Pcyox1 – Prenylcysteine oxidase 1, Rattus norvegicus

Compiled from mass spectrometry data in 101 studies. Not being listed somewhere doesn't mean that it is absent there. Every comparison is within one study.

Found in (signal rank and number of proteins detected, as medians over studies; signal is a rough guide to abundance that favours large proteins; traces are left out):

frontal cortex  no. 390 of 5800 (2 studies, 240 to 530)
R28 cells  no. 360 of 4200 (1 study)
medial amygdala  no. 550 of 4500 (1 study)
Sertoli cells  no. 620 of 4400 (1 study)
NR8383 cells  no. 580 of 3700 (2 studies, 460 to 710)
oligodendrocyte precursor cells  no. 570 of 3400 (1 study)
bone marrow mesenchymal stromal cells  no. 900 of 7300 (1 study)
cortical neurons  no. 640 of 3300 (2 studies, 570 to 720)
neurointermediate lobe of pituitary  no. 1000 of 7400 (2 studies, 950 to 1000)
INS-1E cells  no. 940 of 6300 (2 studies, 620 to 1300)
thymus  no. 740 of 3800 (1 study)
trigeminal ganglion  no. 860 of 4800 (1 study)
cardiomyocyte-neuron co-culture  no. 640 of 2500 (1 study)
NR8383 macrophages  no. 470 of 1300 (1 study)
ovary  no. 650 of 2400 (1 study)
lateral septum  no. 820 of 3800 (1 study)
hippocampus  no. 910 of 4400 (9 studies, middle half 770 to 1400)
skeletal muscle  no. 700 of 2600 (2 studies, 620 to 790)
spinal cord  no. 1000 of 5500 (4 studies, 780 to 1200)
INS-1 832/13 cells  no. 840 of 3200 (1 study)
neocortex  no. 850 of 3300 (1 study)
cultured neuronal cells  no. 1200 of 6300 (1 study)
brain  no. 880 of 3200 (9 studies, middle half 640 to 1100)
RCS cells  no. 920 of 3400 (1 study)
cerebellum molecular layer  no. 1200 of 5100 (1 study)
heart ventricle  no. 760 of 2100 (1 study)
lung  no. 1200 of 5100 (3 studies, 1200 to 1300)
cerebellar white matter  no. 1200 of 4900 (1 study)
cochlea  no. 740 of 2000 (1 study)
INS-1 cells  no. 1300 of 5000 (1 study)
primary hepatocytes  no. 840 of 2200 (1 study)
nucleus accumbens  no. 1500 of 5900 (2 studies, 770 to 2100)
left atrium  no. 1500 of 5600 (1 study)
PC12 cells  no. 1200 of 3600 (1 study)
right atrium  no. 1700 of 5700 (1 study)
primitive heart tube  no. 1900 of 7100 (1 study)
muscle  no. 850 of 1400 (1 study)
medial prefrontal cortex  no. 1500 of 4500 (1 study)
cerebral cortex  no. 1400 of 3900 (1 study)
cardiac fibroblasts  no. 1200 of 2800 (1 study)
plantaris muscle  no. 770 of 1100 (1 study)
visual cortex  no. 1000 of 1900 (1 study)
right ventricle  no. 1700 of 5300 (1 study)
heart primordium  no. 2000 of 7200 (1 study)
urine  no. 1100 of 1900 (1 study)
liver  no. 1400 of 3300 (13 studies, middle half 1200 to 1400)
heart  no. 1700 of 4500 (6 studies, 1400 to 2800)
left ventricle  no. 1800 of 5400 (1 study)
atrial cardiomyocytes  no. 1700 of 4400 (1 study)
heart left ventricle  no. 1500 of 3300 (3 studies, 1300 to 1600)
biotube graft  no. 1000 of 1600 (1 study)
kidney  no. 1700 of 4000 (6 studies, 1500 to 3800)
prostate  no. 1700 of 3900 (1 study)
astrocytes  no. 1700 of 3700 (1 study)
colon  no. 1200 of 1800 (1 study)
glomerulus  no. 2200 of 6200 (1 study)
spleen  no. 1500 of 2600 (1 study)
testis  no. 1600 of 3000 (4 studies, 1600 to 1700)
submandibular gland  no. 2000 of 4700 (1 study)
cardiomyocytes  no. 1800 of 3500 (4 studies, 740 to 2200)
spermatocytes  no. 2100 of 4300 (1 study)
kidney tubules  no. 2500 of 5900 (1 study)
spermatids  no. 2300 of 4200 (1 study)

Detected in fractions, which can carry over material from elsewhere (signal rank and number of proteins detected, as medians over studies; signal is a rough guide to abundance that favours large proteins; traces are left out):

L6 myoblasts, membranes  no. 170 of 6200 (1 study)
cultured neurons, membranes  no. 140 of 2300 (1 study)
INS-1E cells, membranes  no. 350 of 9300 (1 study)
cortical neurons, cell surface  no. 130 of 830 (1 study)
frontal cortex, synaptosomes  no. 370 of 6700 (1 study)
hippocampus, synaptoneurosomes  no. 340 of 3800 (1 study)
cardiomyocytes, membranes and myofilaments  no. 260 of 1500 (1 study)
brain, synaptic vesicles  no. 340 of 2300 (2 studies, 290 to 400)
hippocampus, synaptosomes  no. 360 of 2100 (1 study)
prefrontal cortex, synaptosomes  no. 360 of 1800 (1 study)
INS-1E cells, nucleus  no. 1300 of 9300 (1 study)
striatum, membranes  no. 680 of 2400 (1 study)
liver, microsomes  no. 1000 of 5400 (1 study)

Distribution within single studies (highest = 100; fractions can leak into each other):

brain 100, skeletal muscle 77, liver 37, lung 34, down to heart 12
skeletal muscle 100, lung 45, kidney 40, testis 30
fractions of INS-1E cells: membranes 100, whole 56, nucleus 32, cytoplasm 1

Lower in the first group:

angiotumoroid (tumor cells plus microvascular fragments) vs microvascular fragment spheroid — angiotumoroids of primary rat breast tumor cells co-cultured with adipose-derived microvascular fragments in low-attachment culture vs spheroids of rat adipose-derived microvascular fragments grown in low-attachment culture — 1.5× (n=4)

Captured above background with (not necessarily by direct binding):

UV crosslinking vs no UV, after pacSph labelling — streptavidin pull-downs of pacSph-labelled sphingolipid-protein complexes from Sgpl1-knockout rat Ins1E cells — 4.1× (n=4, technical repeats)

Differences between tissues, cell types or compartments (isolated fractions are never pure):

synaptic vesicle fraction vs synaptosome fraction — Rattus norvegicus brain — 3.2× higher (n=3)
brain vs liver — Rattus norvegicus — 1.9× higher (n=3)
cardiac fibroblasts vs cardiomyocytes — Rattus norvegicus — 1.7× higher (n=3)
cytoplasm vs total lysate — Rattus norvegicus INS-1E cells — 61× lower (n=3)
nucleus vs total lysate — Rattus norvegicus INS-1E cells — 1.8× lower (n=3)
liver vs brain — Rattus norvegicus — 2.8× lower (n=8, technical repeats)
skeletal muscle vs liver, both fresh frozen — Rattus norvegicus — 1.9× higher (n=4)
skeletal muscle vs heart — Rattus norvegicus — 5.9× higher (n=8, technical repeats)
leg muscle vs kidney — Rattus norvegicus — 2.7× higher (n=4)